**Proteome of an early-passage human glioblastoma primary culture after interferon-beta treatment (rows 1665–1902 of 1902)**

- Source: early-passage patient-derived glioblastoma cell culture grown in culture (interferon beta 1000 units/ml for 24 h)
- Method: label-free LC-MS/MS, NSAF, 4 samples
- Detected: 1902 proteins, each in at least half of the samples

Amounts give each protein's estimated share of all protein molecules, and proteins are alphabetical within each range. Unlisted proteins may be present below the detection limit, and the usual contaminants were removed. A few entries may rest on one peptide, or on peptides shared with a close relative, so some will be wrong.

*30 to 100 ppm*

| gene name | protein id | description |
| --- | --- | --- |
| AARS1 | P49588 | Alanine--tRNA ligase, cytoplasmic |
| ABHD11 | Q8NFV4 | sn-1-specific diacylglycerol lipase ABHD11 |
| ABHD12 | Q8N2K0 | Lysophosphatidylserine lipase ABHD12 |
| ACAD9 | Q9H845 | Complex I assembly factor ACAD9, mitochondrial |
| ACTA2 | P62736 | Actin, aortic smooth muscle |
| ADD3 | Q9UEY8 | Gamma-adducin |
| ADSS2 | P30520 | Adenylosuccinate synthetase isozyme 2 |
| AGK | Q53H12 | Acylglycerol kinase, mitochondrial |
| AIF1L | Q9BQI0 | Allograft inflammatory factor 1-like |
| AKR7A2 | O43488 | Aflatoxin B1 aldehyde reductase member 2 |
| ALDH6A1 | Q02252 | Methylmalonate-semialdehyde/malonate-semialdehyde dehydrogenase [acylating], mitochondrial |
| ALDH7A1 | P49419 | Alpha-aminoadipic semialdehyde dehydrogenase |
| ANP32B | Q92688 | Acidic leucine-rich nuclear phosphoprotein 32 family member B |
| AP3B1 | O00203 | AP-3 complex subunit beta-1 |
| APOOL | Q6UXV4 | MICOS complex subunit MIC27 |
| APPL2 | Q8NEU8 | DCC-interacting protein 13-beta |
| ARFIP1 | P53367 | Arfaptin-1 |
| ARHGAP17 | Q68EM7 | Rho GTPase-activating protein 17 |
| ARMC10 | Q8N2F6 | Armadillo repeat-containing protein 10 |
| ATAD1 | Q8NBU5 | Outer mitochondrial transmembrane helix translocase |
| ATP2C1 | P98194 | Calcium-transporting ATPase type 2C member 1 |
| ATP5MG | O75964 | ATP synthase F(0) complex subunit g, mitochondrial |
| ATP6V1C1 | P21283 | V-type proton ATPase subunit C 1 |
| ATXN2 | Q99700 | Ataxin-2 |
| BZW1 | Q7L1Q6 | eIF5-mimic protein 2 |
| CACYBP | Q9HB71 | Calcyclin-binding protein |
| CBX1 | P83916 | Chromobox protein homolog 1 |
| CCDC50 | Q8IVM0 | Coiled-coil domain-containing protein 50 |
| CCDC86 | Q9H6F5 | Coiled-coil domain-containing protein 86 |
| CD46 | P15529 | Membrane cofactor protein |
| CHID1 | Q9BWS9 | Chitinase domain-containing protein 1 |
| CKAP5 | Q14008 | Cytoskeleton-associated protein 5 |
| CLINT1 | Q14677 | Clathrin interactor 1 |
| CLTA | P09496 | Clathrin light chain A |
| COL7A1 | Q02388 | Collagen alpha-1(VII) chain |
| COX5A | P20674 | Cytochrome c oxidase subunit 5A, mitochondrial |
| COX7A2 | P14406 | Cytochrome c oxidase subunit 7A2, mitochondrial |
| CPNE2 | Q96FN4 | Copine-2 |
| CPOX | P36551 | Oxygen-dependent coproporphyrinogen-III oxidase, mitochondrial |
| CPT2 | P23786 | Carnitine O-palmitoyltransferase 2, mitochondrial |
| CRAT | P43155 | Carnitine O-acetyltransferase |
| CTSC | P53634 | Dipeptidyl peptidase 1 |
| CTTNBP2NL | Q9P2B4 | CTTNBP2 N-terminal-like protein |
| CUL3 | Q13618 | Cullin-3 |
| CUL5 | Q93034 | Cullin-5 |
| CYFIP2 | Q96F07 | Cytoplasmic FMR1-interacting protein 2 |
| DAB2 | P98082 | Disabled homolog 2 |
| DAPK3 | O43293 | Death-associated protein kinase 3 |
| DCAKD | Q8WVC6 | Dephospho-CoA kinase domain-containing protein |
| DDX3Y | O15523 | ATP-dependent RNA helicase DDX3Y |
| DHRS7 | Q9Y394 | Dehydrogenase/reductase SDR family member 7 |
| DKK3 | Q9UBP4 | Dickkopf-related protein 3 |
| DNAJC1 | Q96KC8 | DnaJ homolog subfamily C member 1 |
| DNAJC3 | Q13217 | DnaJ homolog subfamily C member 3 |
| DNAJC8 | O75937 | DnaJ homolog subfamily C member 8 |
| DOCK7 | Q96N67 | Dedicator of cytokinesis protein 7 |
| DPY30 | Q9C005 | Protein dpy-30 homolog |
| ECH1 | Q13011 | Delta(3,5)-Delta(2,4)-dienoyl-CoA isomerase, mitochondrial |
| EDC4 | Q6P2E9 | Enhancer of mRNA-decapping protein 4 |
| EEF1E1 | O43324 | Eukaryotic translation elongation factor 1 epsilon-1 |
| EFEMP2 | O95967 | EGF-containing fibulin-like extracellular matrix protein 2 |
| EGFR | P00533 | Epidermal growth factor receptor |
| EHD3 | Q9NZN3 | EH domain-containing protein 3 |
| EHD4 | Q9H223 | EH domain-containing protein 4 |
| EIF3G | O75821 | Eukaryotic translation initiation factor 3 subunit G |
| EIF5 | P55010 | Eukaryotic translation initiation factor 5 |
| ELMO2 | Q96JJ3 | Engulfment and cell motility protein 2 |
| EMC2 | Q15006 | ER membrane protein complex subunit 2 |
| ENY2 | Q9NPA8 | Transcription and mRNA export factor ENY2 |
| EPN2 | O95208 | Epsin-2 |
| ERCC6 | Q03468 | DNA excision repair protein ERCC-6 |
| ERGIC2 | Q96RQ1 | Endoplasmic reticulum-Golgi intermediate compartment protein 2 |
| ERLEC1 | Q96DZ1 | Endoplasmic reticulum lectin 1 |
| ERLIN1 | O75477 | Erlin-1 |
| ESAM | Q96AP7 | Endothelial cell-selective adhesion molecule |
| ETHE1 | O95571 | Persulfide dioxygenase ETHE1, mitochondrial |
| EXOG | Q9Y2C4 | Nuclease EXOG, mitochondrial |
| EXOSC10 | Q01780 | Exosome complex component 10 |
| FAF2 | Q96CS3 | FAS-associated factor 2 |
| FAS | P25445 | Tumor necrosis factor receptor superfamily member 6 |
| FBN2 | P35556 | Fibrillin-2 |
| FDPS | P14324 | Farnesyl pyrophosphate synthase |
| FERMT1 | Q9BQL6 | Fermitin family homolog 1 |
| FGF2 | P09038 | Fibroblast growth factor 2 |
| FKBP15 | Q5T1M5 | FK506-binding protein 15 |
| FKBP8 | Q14318 | Peptidyl-prolyl cis-trans isomerase FKBP8 |
| FMR1 | Q06787 | Fragile X messenger ribonucleoprotein 1 |
| FNDC3A | Q9Y2H6 | Fibronectin type-III domain-containing protein 3A |
| FRMD6 | Q96NE9 | FERM domain-containing protein 6 |
| FTL | P02792 | Ferritin light chain |
| FZD2 | Q14332 | Frizzled-2 |
| GFM1 | Q96RP9 | Elongation factor G, mitochondrial |
| GLO1 | Q04760 | Lactoylglutathione lyase |
| GMFB | P60983 | Glia maturation factor beta |
| GRSF1 | Q12849 | G-rich sequence factor 1 |
| GSPT1 | P15170 | Eukaryotic peptide chain release factor GTP-binding subunit ERF3A |
| GSTM3 | P21266 | Glutathione S-transferase Mu 3 |
| GYS1 | P13807 | Glycogen [starch] synthase, muscle |
| H1-10 | Q92522 | Histone H1.10 |
| H2AC21 | Q8IUE6 | Histone H2A type 2-B |
| HDGFL3 | Q9Y3E1 | Hepatoma-derived growth factor-related protein 3 |
| HEXA | P06865 | Beta-hexosaminidase subunit alpha |
| HMGB1 | P09429 | High mobility group protein B1 |
| HMGN1 | P05114 | Non-histone chromosomal protein HMG-14 |
| HOOK3 | Q86VS8 | Protein Hook homolog 3 |
| HSPB7 | Q9UBY9 | Heat shock protein beta-7 |
| HUWE1 | Q7Z6Z7 | E3 ubiquitin-protein ligase HUWE1 |
| IFI35 | P80217 | Interferon-induced 35 kDa protein |
| IFIT5 | Q13325 | Interferon-induced protein with tetratricopeptide repeats 5 |
| IGF2R | P11717 | Cation-independent mannose-6-phosphate receptor |
| ISYNA1 | Q9NPH2 | Inositol-3-phosphate synthase 1 |
| ITGA8 | P53708 | Integrin alpha-8 |
| KCNT1 | Q5JUK3 | Potassium channel subfamily T member 1 |
| KIAA2013 | Q8IYS2 | Uncharacterized protein KIAA2013 |
| LACTB | P83111 | Serine beta-lactamase-like protein LACTB, mitochondrial |
| LAMTOR5 | O43504 | Ragulator complex protein LAMTOR5 |
| LANCL2 | Q9NS86 | LanC-like protein 2 |
| LMCD1 | Q9NZU5 | LIM and cysteine-rich domains protein 1 |
| LNPK | Q9C0E8 | Endoplasmic reticulum junction formation protein lunapark |
| LSM8 | O95777 | U6 snRNA-associated Sm-like protein LSm8 |
| M6PR | P20645 | Cation-dependent mannose-6-phosphate receptor |
| MAP1S | Q66K74 | Microtubule-associated protein 1S |
| MCCC2 | Q9HCC0 | Methylcrotonoyl-CoA carboxylase beta chain, mitochondrial |
| MEAK7 | Q6P9B6 | MTOR-associated protein MEAK7 |
| MECP2 | P51608 | Methyl-CpG-binding protein 2 |
| MIA3 | Q5JRA6 | Transport and Golgi organization protein 1 homolog |
| MICU1 | Q9BPX6 | Calcium uptake protein 1, mitochondrial |
| MMGT1 | Q8N4V1 | ER membrane protein complex subunit 5 |
| MMUT | P22033 | Methylmalonyl-CoA mutase, mitochondrial |
| MOB1A | Q9H8S9 | MOB kinase activator 1A |
| MTHFD2 | P13995 | Bifunctional methylenetetrahydrofolate dehydrogenase/cyclohydrolase, mitochondrial |
| MUSTN1 | Q8IVN3 | Musculoskeletal embryonic nuclear protein 1 |
| MYCBP | Q99417 | c-Myc-binding protein |
| NAA15 | Q9BXJ9 | N-alpha-acetyltransferase 15, NatA auxiliary subunit |
| NANS | Q9NR45 | N-acetylneuraminate-9-phosphate synthase |
| NAPG | Q99747 | Gamma-soluble NSF attachment protein |
| NAV1 | Q8NEY1 | Neuron navigator 1 |
| NDUFA12 | Q9UI09 | NADH dehydrogenase [ubiquinone] 1 alpha subcomplex subunit 12 |
| NDUFB10 | O96000 | NADH dehydrogenase [ubiquinone] 1 beta subcomplex subunit 10 |
| NDUFB4 | O95168 | NADH dehydrogenase [ubiquinone] 1 beta subcomplex subunit 4 |
| NDUFS4 | O43181 | NADH dehydrogenase [ubiquinone] iron-sulfur protein 4, mitochondrial |
| NDUFS8 | O00217 | NADH dehydrogenase [ubiquinone] iron-sulfur protein 8, mitochondrial |
| NEK7 | Q8TDX7 | Serine/threonine-protein kinase Nek7 |
| NEO1 | Q92859 | Neogenin |
| NFU1 | Q9UMS0 | NFU1 iron-sulfur cluster scaffold homolog, mitochondrial |
| NIFK | Q9BYG3 | MKI67 FHA domain-interacting nucleolar phosphoprotein |
| NMI | Q13287 | N-myc-interactor |
| NMT1 | P30419 | Glycylpeptide N-tetradecanoyltransferase 1 |
| NPC1 | O15118 | NPC intracellular cholesterol transporter 1 |
| NPLOC4 | Q8TAT6 | Nuclear protein localization protein 4 homolog |
| NUFIP2 | Q7Z417 | FMR1-interacting protein NUFIP2 |
| NUP98 | P52948 | Nuclear pore complex protein Nup98-Nup96 |
| NUTF2 | P61970 | Nuclear transport factor 2 |
| PAK2 | Q13177 | Serine/threonine-protein kinase PAK 2 |
| PANX1 | Q96RD7 | Pannexin-1 |
| PARP12 | Q9H0J9 | Protein mono-ADP-ribosyltransferase PARP12 |
| PDAP1 | Q13442 | 28 kDa heat- and acid-stable phosphoprotein |
| PDCD6 | O75340 | Programmed cell death protein 6 |
| PNN | Q9H307 | Pinin |
| POTEJ | P0CG39 | POTE ankyrin domain family member J |
| PPIH | O43447 | Peptidyl-prolyl cis-trans isomerase H |
| PPP1R13L | Q8WUF5 | RelA-associated inhibitor |
| PPP4C | P60510 | Serine/threonine-protein phosphatase 4 catalytic subunit |
| PRELP | P51888 | Prolargin |
| PRKAG1 | P54619 | 5'-AMP-activated protein kinase subunit gamma-1 |
| PRPF3 | O43395 | U4/U6 small nuclear ribonucleoprotein Prp3 |
| PRRC1 | Q96M27 | Protein PRRC1 |
| PTGES2 | Q9H7Z7 | Prostaglandin E synthase 2 |
| PTMS | P20962 | Parathymosin |
| PYCR2 | Q96C36 | Pyrroline-5-carboxylate reductase 2 |
| PYM1 | Q9BRP8 | Partner of Y14 and mago |
| RAB12 | Q6IQ22 | Ras-related protein Rab-12 |
| RAB2B | Q8WUD1 | Ras-related protein Rab-2B |
| RAB31 | Q13636 | Ras-related protein Rab-31 |
| RAB3A | P20336 | Ras-related protein Rab-3A |
| RANBP1 | P43487 | Ran-specific GTPase-activating protein |
| RBM4 | Q9BWF3 | RNA-binding protein 4 |
| RBPMS | Q93062 | RNA-binding protein with multiple splicing |
| RHOC | P08134 | Rho-related GTP-binding protein RhoC |
| RNPS1 | Q15287 | RNA-binding protein with serine-rich domain 1 |
| RPS26 | P62854 | Small ribosomal subunit protein eS26 |
| S100A13 | Q99584 | Protein S100-A13 |
| SART1 | O43290 | U4/U6.U5 tri-snRNP-associated protein 1 |
| SCRIB | Q14160 | Protein scribble homolog |
| SDHB | P21912 | Succinate dehydrogenase [ubiquinone] iron-sulfur subunit, mitochondrial |
| SEC11C | Q9BY50 | Signal peptidase complex catalytic subunit SEC11C |
| SEC24B | O95487 | Protein transport protein Sec24B |
| SERINC1 | Q9NRX5 | Serine incorporator 1 |
| SF3B6 | Q9Y3B4 | Splicing factor 3B subunit 6 |
| SLC16A7 | O60669 | Monocarboxylate transporter 2 |
| SLC7A6 | Q92536 | Y+L amino acid transporter 2 |
| SMCO2 | A6NFE2 | Single-pass membrane and coiled-coil domain-containing protein 2 |
| SNAPIN | O95295 | SNARE-associated protein Snapin |
| SNX1 | Q13596 | Sorting nexin-1 |
| SNX2 | O60749 | Sorting nexin-2 |
| SOAT1 | P35610 | Sterol O-acyltransferase 1 |
| SOX30 | O94993 | Transcription factor SOX-30 |
| SPAG9 | O60271 | C-Jun-amino-terminal kinase-interacting protein 4 |
| SPECC1 | Q5M775 | Cytospin-B |
| SRP68 | Q9UHB9 | Signal recognition particle subunit SRP68 |
| SRSF2 | Q01130 | Serine/arginine-rich splicing factor 2 |
| STX8 | Q9UNK0 | Syntaxin-8 |
| SVIL | O95425 | Supervillin |
| SYDE1 | Q6ZW31 | Rho GTPase-activating protein SYDE1 |
| SYNJ2BP | P57105 | Synaptojanin-2-binding protein |
| TJP2 | Q9UDY2 | Tight junction protein 2 |
| TMED4 | Q7Z7H5 | Transmembrane emp24 domain-containing protein 4 |
| TMED5 | Q9Y3A6 | Transmembrane emp24 domain-containing protein 5 |
| TMEM245 | Q9H330 | Transmembrane protein 245 |
| TMEM87A | Q8NBN3 | Transmembrane protein 87A |
| TMOD1 | P28289 | Tropomodulin-1 |
| TNS2 | Q63HR2 | Tensin-2 |
| TRA2A | Q13595 | Transformer-2 protein homolog alpha |
| TRAM2 | Q15035 | Translocating chain-associated membrane protein 2 |
| TRIO | O75962 | Triple functional domain protein |
| TRPM4 | Q8TD43 | Transient receptor potential cation channel subfamily M member 4 |
| TSFM | P43897 | Elongation factor Ts, mitochondrial |
| TSG101 | Q99816 | Tumor susceptibility gene 101 protein |
| TUBA1C | Q9BQE3 | Tubulin alpha-1C chain |
| TUBB2A | Q13885 | Tubulin beta-2A chain |
| TXLNA | P40222 | Alpha-taxilin |
| TXNIP | Q9H3M7 | Thioredoxin-interacting protein |
| UBE2NL | Q5JXB2 | Putative ubiquitin-conjugating enzyme E2 N-like |
| UBE2Z | Q9H832 | Ubiquitin-conjugating enzyme E2 Z |
| UBXN4 | Q92575 | UBX domain-containing protein 4 |
| UFM1 | P61960 | Ubiquitin-fold modifier 1 |
| UNC45A | Q9H3U1 | Protein unc-45 homolog A |
| VAMP2 | P63027 | Vesicle-associated membrane protein 2 |
| VAMP7 | P51809 | Vesicle-associated membrane protein 7 |
| VPS26A | O75436 | Vacuolar protein sorting-associated protein 26A |
| VPS33A | Q96AX1 | Vacuolar protein sorting-associated protein 33A |
| VPS45 | Q9NRW7 | Vacuolar protein sorting-associated protein 45 |
| VPS4A | Q9UN37 | Vacuolar protein sorting-associated protein 4A |
| VTI1B | Q9UEU0 | Vesicle transport through interaction with t-SNAREs homolog 1B |
| WASF2 | Q9Y6W5 | Actin-binding protein WASF2 |
| WDR11 | Q9BZH6 | WD repeat-containing protein 11 |
| YIPF5 | Q969M3 | Protein YIPF5 |
| ZW10 | O43264 | Centromere/kinetochore protein zw10 homolog |